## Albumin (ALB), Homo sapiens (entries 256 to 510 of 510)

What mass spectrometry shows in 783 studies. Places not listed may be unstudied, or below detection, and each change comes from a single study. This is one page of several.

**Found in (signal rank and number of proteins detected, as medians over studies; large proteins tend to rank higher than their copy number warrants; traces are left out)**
neutrophils  rank 99 of 2900 (3 studies, 70 to 180)
white matter  rank 70 of 1400 (5 studies, 16 to 240)
retina  rank 91 of 2100 (1 study)
prostate tumor xenograft  rank 87 of 1500 (1 study)
liver microtissues  rank 83 of 1300 (1 study)
intervertebral disc  rank 24 of 110 (1 study)
acute myeloid leukemia cells  rank 160 of 4300 (1 study)
testis  rank 150 of 3900 (2 studies, 1 to 310)
leukemic stem/progenitor cells  rank 230 of 7800 (1 study)
motor cortex  rank 160 of 3000 (1 study)
bone marrow plasma cells  rank 180 of 3900 (1 study)
umbilical cord blood  rank 140 of 2200 (1 study)
regulatory T cells  rank 170 of 3100 (1 study)
skin tumor  rank 190 of 3500 (2 studies, 110 to 280)
AML blasts  rank 230 of 5000 (1 study)
lens capsule  rank 89 of 680 (2 studies, 14 to 160)
peripheral blood leukocytes  rank 220 of 4100 (1 study)
stool  rank 69 of 370 (1 study)
chronic lymphocytic leukemia cells  rank 230 of 3800 (3 studies, 210 to 960)
bone marrow reticulocytes  rank 160 of 1700 (1 study)
Ewing sarcoma xenograft tumors (Homo sapiens with Mus musculus)  rank 300 of 5600 (1 study)
peripheral blood AML blasts  rank 320 of 5500 (1 study)
peripheral blood leukemia cells  rank 340 of 5600 (3 studies, 240 to 360)
diffuse intrinsic pontine glioma cells  rank 300 of 3300 (1 study)
mammary xenograft tumor (Homo sapiens with Mus musculus)  rank 470 of 8100 (1 study)
sensorimotor cortex  rank 340 of 3200 (1 study)
middle temporal gyrus  rank 380 of 3200 (1 study)
conventional CD4+ T cells  rank 380 of 3000 (1 study)
gut microbiome (microbial community with Homo sapiens)  rank 200 of 790 (1 study)
neural retina  rank 210 of 810 (1 study)
red blood cells  rank 200 of 760 (3 studies, 140 to 510)
CD3+ T cells  rank 420 of 3100 (1 study)
feces (microbial community with Homo sapiens)  rank 100 of 180 (3 studies, 56 to 600)
low-density neutrophils  rank 430 of 3200 (1 study)
temporal cortex  rank 560 of 4800 (2 studies)
cortical plate  rank 510 of 2600 (1 study)
jejunal enterocytes  rank 880 of 6200 (1 study)
ventricular zone  rank 760 of 2600 (1 study)
infected red blood cells (Plasmodium falciparum with Homo sapiens)  rank 680 of 1900 (1 study)
CD4+ T cells  rank 2300 of 7700 (1 study)
monocytes  rank 1800 of 3400 (2 studies, 1800 to 1900)
monocytes (Homo sapiens with Zika virus)  rank 2000 of 2800 (1 study)

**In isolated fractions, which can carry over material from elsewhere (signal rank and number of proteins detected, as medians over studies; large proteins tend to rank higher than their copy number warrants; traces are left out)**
appendix, lysosome-enriched fraction  rank 1 of 2100 (1 study)
platelets, secretome  rank 1 of 1900 (1 study)
skin, cellular extract  rank 1 of 1500 (1 study)
aorta, whole extract  rank 1 of 1200 (1 study)
HepG2 cells, culture medium  rank 1 of 1100 (1 study)
leukocyte- and platelet-rich fibrin, culture medium  rank 1 of 900 (1 study)
dermis, salt-extractable matrix  rank 1 of 640 (1 study)
kidney machine perfusate, depleted of abundant proteins  rank 1 of 600 (1 study)
amniotic fluid, extracellular vesicles  rank 2 of 3400 (2 studies, 1 to 4)
atherosclerotic plaque, culture medium  rank 1 of 470 (1 study)
ascites, depleted of abundant proteins  rank 1 of 420 (1 study)
stomach, ultrafiltrate fraction (<10 kDa)  rank 1 of 410 (1 study)
pericardial fluid, depleted of abundant proteins  rank 1 of 380 (1 study)
cerebrospinal fluid, extracellular vesicles  rank 2 of 680 (2 studies, 1 to 2)
bronchoalveolar lavage fluid, depleted of abundant proteins  rank 2 of 1200 (2 studies, 1 to 3)
hemodialysis filter membrane eluate, eluate  rank 2 of 1000 (1 study)
breast adipose tissue, extracellular vesicles  rank 3 of 2300 (1 study)
aortic valve, core matrisome extract  rank 2 of 740 (1 study)
blood serum, pH 11 aqueous phase fraction  rank 1 of 180 (1 study)
blood serum, pH 7 aqueous phase fraction  rank 1 of 170 (1 study)
platelet releasate, secreted proteins  rank 1 of 170 (1 study)
blood serum, pH 3 detergent phase fraction  rank 1 of 140 (1 study)
aqueous humor, depleted of abundant proteins  rank 2 of 530 (1 study)
platelet-rich fibrin bioink secretome, secretome  rank 1 of 130 (1 study)
blood serum, pH 3 aqueous phase fraction  rank 1 of 130 (1 study)
gastric mucus, mucus  rank 3 of 970 (1 study)
blood serum, extracellular vesicles (Homo sapiens with Mycobacterium tuberculosis)  rank 2 of 390 (1 study)
ascites, soluble fraction  rank 2 of 380 (1 study)
liver, S9 fraction  rank 3 of 850 (1 study)
blood plasma, extracellular vesicles (Homo sapiens with Leishmania infantum)  rank 2 of 300 (1 study)
wastewater, soluble fraction (Homo sapiens with Sus scrofa with Gallus gallus with Bos taurus with Rattus norvegicus with Mus musculus)  rank 3 of 620 (1 study)
stomach, ultrafiltrate below 10 kDa  rank 5 of 1700 (1 study)
breast milk, milk serum  rank 2 of 200 (1 study)
blood plasma, HDL  rank 2 of 200 (1 study)
carotid atherosclerotic plaque, extracellular vesicles  rank 4 of 980 (2 studies, 4 to 5)
liver, microsomes  rank 9 of 3800 (1 study)
aorta, anion exchange early peak  rank 5 of 1200 (1 study)
liver, RIPA-soluble fraction  rank 7 of 2200 (1 study)
blood plasma, extracellular vesicles  rank 4 of 730 (15 studies, middle half 1 to 10)
placenta, culture medium  rank 3 of 360 (1 study)
blood serum, extracellular vesicles  rank 4 of 580 (2 studies, 1 to 7)
cerebrospinal fluid, bead-enriched fraction  rank 5 of 880 (1 study)
dental calculus, insoluble fraction (microbial community with Homo sapiens)  rank 3 of 290 (1 study)
lung scaffold, decellularized extracellular matrix  rank 4 of 480 (1 study)
ascites, extracellular vesicles  rank 8 of 1600 (2 studies, 4 to 11)
blood plasma, perchloric acid-soluble fraction  rank 5 of 660 (1 study)
saliva, extracellular vesicles  rank 5 of 660 (3 studies, 4 to 10)
blood serum, depleted of abundant proteins  rank 4 of 420 (19 studies, middle half 2 to 14)
blood plasma, low molecular weight peptides  rank 1 of 26 (1 study)
wound fluid, peptide fraction (<30 kDa filtrate)  rank 6 of 840 (1 study)
anterior tibialis tendon, fascicles  rank 2 of 78 (1 study)
aorta, heparin cation exchange peak  rank 10 of 1900 (1 study)
liver, low-speed pellet  rank 14 of 3600 (1 study)
urine, light chain extract  rank 3 of 160 (1 study)
salivary pellicle, pellicle  rank 5 of 450 (1 study)
blood plasma, depleted of abundant proteins  rank 6 of 550 (35 studies, middle half 2 to 18)
aortic valve, extracellular vesicles  rank 9 of 900 (1 study)
frontal cortex, high-speed pellet  rank 10 of 1100 (1 study)
frontal cortex, aggregate-depleted supernatant  rank 12 of 1500 (1 study)
bone marrow, extracellular vesicles  rank 10 of 950 (1 study)
aorta, anion exchange late peak  rank 12 of 1200 (1 study)
Brodmann area 39 cortex, sarkosyl-insoluble fraction  rank 13 of 1200 (1 study)
anterior tibialis tendon, interfascicular matrix  rank 4 of 110 (1 study)
wound fluid, peptides below 30 kDa  rank 4 of 110 (1 study)
Achilles tendon, fascicles  rank 3 of 59 (1 study)
lung, extracellular vesicles  rank 17 of 1800 (1 study)
glomerulus, cellular fraction  rank 19 of 2300 (1 study)
Achilles tendon, interfascicular matrix  rank 4 of 95 (1 study)
salivary pellicle, 3-min pellicle  rank 8 of 350 (1 study)
dermis, guanidine-extractable matrix  rank 5 of 140 (1 study)
skin, amyloid fibril extract  rank 21 of 1900 (1 study)
blood serum, polymeric IgA1 fraction  rank 3 of 36 (1 study)
breast, extracellular matrix  rank 12 of 540 (1 study)
brain, total lysate  rank 19 of 1100 (1 study)
blood serum, IgA1 immune complex fraction  rank 4 of 45 (1 study)
urine, glycosaminoglycan glycopeptide enrichment  rank 3 of 21 (1 study)
cord blood plasma, depleted of abundant proteins  rank 8 of 140 (1 study)
blood serum, pH 7 detergent phase fraction  rank 9 of 170 (1 study)
blood serum, monomeric IgA1 fraction  rank 4 of 33 (1 study)
liver, RIPA-insoluble fraction  rank 30 of 1600 (1 study)
substantia nigra pars compacta, neuromelanin granules  rank 27 of 1200 (1 study)
endometrial tumor, extracellular vesicles  rank 25 of 900 (1 study)
lung, extracellular matrix  rank 15 of 320 (1 study)
stromal vascular fraction, extracellular vesicles  rank 17 of 390 (1 study)
spinal cord, insoluble fraction  rank 24 of 690 (1 study)
kidney tubulointerstitium, extracellular matrix-enriched fraction  rank 36 of 1500 (1 study)
palmar fascia, decellularized extracellular matrix  rank 19 of 430 (1 study)
skin, soluble ECM extract  rank 25 of 700 (1 study)
glomerulus, extracellular matrix-enriched fraction  rank 31 of 1100 (1 study)
omentum, extracellular matrix  rank 26 of 730 (1 study)
fetal cortex cerebroids, insoluble extracellular matrix fraction  rank 51 of 2500 (1 study)
cerebrospinal fluid, depleted of abundant proteins  rank 28 of 750 (3 studies, 2 to 28)
brain, extracellular vesicles  rank 52 of 2400 (2 studies, 48 to 57)
kidney tubulointerstitium, cellular fraction  rank 48 of 2000 (1 study)
fetal cortex cerebroids, soluble ECM fraction  rank 63 of 2800 (1 study)
platelets, extracellular vesicles  rank 22 of 340 (1 study)
ovary, extracellular matrix-enriched fraction  rank 19 of 220 (1 study)
cerebral cortex, microvessels  rank 100 of 6100 (1 study)
urine, extracellular vesicles  rank 46 of 1000 (12 studies, middle half 5 to 160)
angular gyrus, Sarkosyl-soluble fraction  rank 93 of 4000 (1 study)
angular gyrus, sarkosyl-insoluble fraction  rank 140 of 7500 (1 study)
blood plasma, bead-enriched proteins  rank 27 of 240 (1 study)
substantia nigra, neuromelanin granules  rank 75 of 1800 (1 study)
left ventricle, extracellular matrix  rank 25 of 190 (1 study)
blood plasma, extracellular vesicles (Mus musculus with Homo sapiens with Plasmodium vivax)  rank 31 of 250 (1 study)
cingulate gyrus, sarkosyl-insoluble fraction  rank 72 of 1100 (1 study)
frontal cortex, sarkosyl-insoluble fraction  rank 86 of 1400 (2 studies, 11 to 160)
skeletal muscle, mitochondria-enriched fraction  rank 80 of 1100 (1 study)
placenta, extracellular matrix  rank 80 of 1100 (1 study)
caudate nucleus, extracellular vesicles  rank 72 of 840 (1 study)
prefrontal cortex, extracellular vesicles  rank 74 of 820 (1 study)
blood, depleted of abundant proteins  rank 69 of 710 (1 study)
red blood cells, membranes  rank 110 of 1100 (1 study)
synovial fluid, depleted of abundant proteins  rank 67 of 350 (1 study)
hippocampus, extracellular vesicles  rank 110 of 870 (1 study)
brain tumor, extracellular matrix  rank 69 of 340 (1 study)
plasma cells, cell surface  rank 260 of 3500 (1 study)
neutrophils, cytosol  rank 170 of 1500 (1 study)
brain microvessels, microvessels  rank 180 of 1600 (1 study)
cerebral cortex, synaptosomes  rank 130 of 840 (1 study)
fibroblasts, culture medium  rank 170 of 1300 (1 study)
CD138+ myeloma plasma cells, cell surface  rank 110 of 510 (1 study)
seminal plasma, extracellular vesicles  rank 280 of 2200 (1 study)
brain, extracellular matrix  rank 210 of 1200 (1 study)
BxPC-3 cells, extracellular vesicles  rank 160 of 650 (1 study)
brain white matter, myelin  rank 460 of 4600 (1 study)
middle frontal gyrus, membranes  rank 280 of 1700 (1 study)
amniotic fluid, depleted of abundant proteins (Homo sapiens with Human cytomegalovirus)  rank 220 of 960 (1 study)
cerebral cortex, sarkosyl-insoluble fraction  rank 340 of 1800 (1 study)
Ewing sarcoma xenograft tumors, plasma membrane (Homo sapiens with Mus musculus)  rank 550 of 1800 (1 study)
neuroblastoma xenograft, plasma membrane  rank 1200 of 4300 (1 study)

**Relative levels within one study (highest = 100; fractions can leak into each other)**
hepatocytes 100, Kupffer cells 26, hepatic stellate cells 1
dermis 100, subcutis 84, stratum corneum 42, epidermis 10
articular cartilage superficial zone 100, articular cartilage middle zone 79, articular cartilage deep zone 7
dorsal subventricular zone 100, cerebral cortex 82, cerebellar cortex 68, spinal cord 58, down to striatum 33
white adipose tissue 100, adipocytes 25, stromal vascular fraction 23
fractions of blood plasma: whole 100, extracellular vesicles 62, depleted of abundant proteins 22
gastric tumor stroma 100, gastric tumor tissue immune cells 36, gastric tumor tissue 24
dermal interstitial fluid 100, blood plasma 96, red blood cells 3
fractions of aorta: whole extract 100, anion exchange early peak 40, anion exchange late peak 15
fractions of aorta: whole extract 100, heparin cation exchange peak 9, anion exchange late peak 9

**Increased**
extracellular vesicles isolated from human amniotic fluid; term vs second trimester gestation: 2× (n=6)
serum from human adults depleted of abundant proteins; 4 months after COVID-19 vs acute phase: 1.6× (n=16)
left ventricular myocardium of adult women; non-peripartum cardiomyopathy vs healthy donors: 1.8× (n=4)
3D spheroids of primary human hepatocytes; serum-free substitute vs fetal bovine serum at seeding, 1 week culture: 5.7× (n=4)
3D spheroids of primary human hepatocytes; serum-free substitute vs fetal bovine serum at seeding, 2 weeks culture: 4.2× (n=4)
3D spheroids of primary human hepatocytes; serum-free substitute vs fetal bovine serum at seeding, 3 weeks culture: 3.2× (n=4)
infrarenal abdominal aorta tissue from human adults; aneurysm tissue without thrombus vs control aorta: 2.5× (n=5)
left ventricular myocardium of human hearts; HFrEF without right ventricular dysfunction vs non-failing donor hearts: 2.1× (n=10)
left ventricular myocardium of human hearts; HFrEF with right ventricular dysfunction vs non-failing donor hearts: 2.3× (n=10)
distant normal liver tissue (>5 cm from tumour edge) of hepatocellular carcinoma patients; recurrence vs non-recurrence of hepatocellular carcinoma: 3.6× (n=3)
formalin-fixed paraffin-embedded pancreas tissue from people; pancreatic ductal adenocarcinoma vs normal: 2.2× (n=9)
right ventricular myocardium of human hearts; HFrEF with right ventricular dysfunction vs non-failing donor hearts: 1.6× (n=10)
stimulated whole saliva pooled from healthy adult volunteers; 0.22 um filtration vs non-processed: 5.4× (n=3)
stimulated whole saliva pooled from healthy adult volunteers; 0.45 um filtration vs non-processed: 6.1× (n=3)
stimulated whole saliva pooled from healthy adult volunteers; pasteurization (65 C, 30 min) vs non-processed: 5.2× (n=3)
sputum of adults and adolescents; primary ciliary dyskinesia vs cystic fibrosis before therapy: 1.9× (n=29)
tear fluid collected on Schirmer strips from human adults; Sjögren's syndrome dry eye vs healthy subjects: 5.9× (n=6)
laser-microdissected grey matter of temporal cortex from human post-mortem brain; semantic dementia vs non-demented controls: 1.7× (n=22)
post-mortem middle temporal lobe grey matter from human donors; early-onset Alzheimer's disease vs age-matched cognitively unimpaired younger controls: 2.1× (n=11)
post-mortem middle temporal lobe grey matter from human donors; late-onset Alzheimer's disease vs age-matched cognitively unimpaired older controls: 1.7× (n=31)
urine of adult people; CKD stage 3 vs healthy controls: 11× (n=6)
urine of adult people; CKD stage 5 vs healthy controls: 9.9× (n=6)
urine of people in living kidney transplantation; recipients 4 weeks after transplantation vs donors before transplantation: 2.6× (n=23)
tissue-engineered human veins; reconditioning with whole blood vs decellularized: 7.1× (n=15)
decalcified lumbar vertebral cancellous bone from human cadavers; osteoblastic vs osteolytic prostate cancer bone metastasis: 1.9× (n=14)

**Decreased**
adrenal gland tissue from children; adrenocortical tumour vs normal adrenal tissue: 1.9× (n=32)
immunodepleted blood plasma of adult volunteers in a typhoid challenge study; wild-type toxigenic S. Typhi infection at diagnosis vs baseline before infection: 1.9× (n=10)
high-abundance-protein-depleted serum from adult humans; COVID-19 patients vs healthy controls: 1.9× (n=7)
serum from human adults; ARDS vs healthy controls: 1.5× (n=5)
extracellular vesicles isolated from the interstitium of human colon tissue; colon tumour vs non-tumour mucosa: 1.7× (n=10)
formalin-fixed paraffin-embedded tissue from colorectal cancer patients; primary colorectal cancer tumour vs normal colon tissue: 2× (n=16)
colon tissue of patients with metastatic colorectal cancer; primary colorectal carcinoma vs normal adjacent mucosa: 3.6× (n=4)
colorectal adenocarcinoma tissue of colorectal cancer patients vs colonic mucosa of colorectal cancer patients; colorectal adenocarcinoma vs matched benign colonic mucosa: 2.4× (n=15)
differentiated human HepaRG hepatocyte-like cells; low-dose deoxynivalenol vs DMSO vehicle: 9.3× (n=4)
differentiated human HepaRG hepatocyte-like cells; middle-dose deoxynivalenol vs DMSO vehicle: 12× (n=4)
differentiated human HepaRG hepatocyte-like cells; high-dose deoxynivalenol vs DMSO vehicle: 13× (n=4)
fresh-frozen tumour tissue from patients with liver or bile duct cancers; hepatocellular carcinoma vs intrahepatic cholangiocarcinoma on normal liver: 2.7× (n=6)
immune cell-depleted cell pellets (tumor, hepatocyte and stromal cells) from liver tissue of patients with hepatocellular carcinoma; hepatocellular carcinoma tumor vs adjacent non-tumorous liver: 1.6× (n=29)
surgically resected lung tissue from lung adenocarcinoma patients; lung adenocarcinoma vs matched adjacent normal lung: 2.2× (n=22)
lung tissue of non-small cell lung cancer patients; lung tumor vs normal tumor-adjacent tissue: 2× (n=25)
prostate tissue from men after radical prostatectomy; prostate cancer (all five grades pooled) vs benign prostatic hyperplasia: 1.6× (n=5)
skin biopsies of human volunteers and psoriasis patients; psoriatic lesional skin vs healthy skin: 2.5× (n=5)
skin biopsies of human volunteers and psoriasis patients; lesional vs normally looking skin of psoriasis patients: 1.6× (n=5)
skin tape strips from adults with moderate-to-severe atopic dermatitis, abrocitinib arm; abrocitinib 4 weeks vs before treatment, lesional skin: 2.8× (n=11)

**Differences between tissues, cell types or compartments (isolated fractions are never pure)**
guanidine-HCl extracts of thoracic aortic aneurysm tissue from patients; anion exchange late peak vs protein extract: 6.7× lower (n=3)
guanidine-HCl extracts of thoracic aortic aneurysm tissue from patients; anion exchange early peak vs protein extract: 2.5× lower (n=3)
guanidine-HCl extracts of thoracic aortic aneurysm tissue from patients; anion exchange late peak vs early peak: 2.4× lower (n=3)
guanidine-HCl extracts of thoracic aortic aneurysm tissue from patients; heparin cation exchange peak vs protein extract: 9× lower (n=4)
Homo sapiens ascites; EV-rich SEC fraction vs bulk protein SEC fraction: 5.6× lower (n=12)
Homo sapiens blood plasma; extracellular vesicles vs neat plasma: 2.2× lower (n=2, technical repeats)
extracellular vesicles isolated by density gradient from postmortem brain tissue of individuals with Alzheimer's disease; density fraction 4 (endo-lysosomal-enriched EVs) vs fraction 1 (plasma membrane-enriched EVs): 2.6× lower (n=8)
extracellular vesicles isolated by density gradient from postmortem brain tissue of individuals with Alzheimer's disease; density fraction 8 vs fraction 1: 3.7× lower (n=5)
archival FFPE triple-negative breast cancer tissue, laser-microdissected cellular neighborhoods; immune-enriched vs tumor-enriched cellular neighborhood: 4× higher (n=4)
Homo sapiens; artery vs adjacent parenchyma, non-demented control: 1.9× higher (n=4)
Homo sapiens cerebrospinal fluid; extracellular vesicles vs input CSF: 2.2× lower (n=2, technical repeats)
Homo sapiens extracellular vesicles; cerebrospinal fluid vs blood plasma, medulloblastoma patients: 13× higher (n=3)
Homo sapiens; cultured fibroblasts vs cultured keratinocytes: 3.9× lower (n=5)
Homo sapiens; tumor cell regions vs cancer-associated fibroblast regions: 4.1× lower (n=3)
FFPE IDH-wild-type glioblastoma tissue sections; yellow vs red HAVOC partition: 1.9× higher (n=3)
Homo sapiens; hepatic stellate cells vs hepatocytes: 470× lower (n=3)
Homo sapiens; liver sinusoidal endothelial cells vs hepatocytes: quantified only in Hepatocytes (n=3)
Homo sapiens; low-density vs normal-density neutrophils, both from G-CSF-treated donors: 4.6× lower (n=6)
Homo sapiens; low-density vs normal-density neutrophils, both after surgery: 2.1× lower (n=4)
Homo sapiens; stroma vs tumor epithelium: 7× higher (n=15)
Homo sapiens; red blood cells vs dermal interstitial fluid: 50× lower (n=5)
Homo sapiens; regulatory T cells vs conventional CD4+ T cells: 2× higher (n=3)
Homo sapiens; subacromial bursa vs supraspinatus tendon: 2.3× lower (n=7)
Homo sapiens; whole adipose tissue vs stromal vascular fraction: 3.7× higher (n=7)

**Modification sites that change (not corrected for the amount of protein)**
K117 ubiquitylation (GlyGly on lysine) (P02768): left atrial appendage tissue of patients undergoing cardiac valve surgery; atrial fibrillation vs sinus rhythm: 1.5× higher (n=3)
K161 ubiquitylation (GlyGly on lysine) (P02768): left atrial appendage tissue of patients undergoing cardiac valve surgery; atrial fibrillation vs sinus rhythm: 1.6× lower (n=3)
K300 ubiquitylation (GlyGly on lysine) (P02768): left atrial appendage tissue of patients undergoing cardiac valve surgery; atrial fibrillation vs sinus rhythm: 1.9× higher (n=3)
K88 ubiquitylation (GlyGly on lysine) (P02768): left atrial appendage tissue of patients undergoing cardiac valve surgery; atrial fibrillation vs sinus rhythm: 1.6× higher (n=3)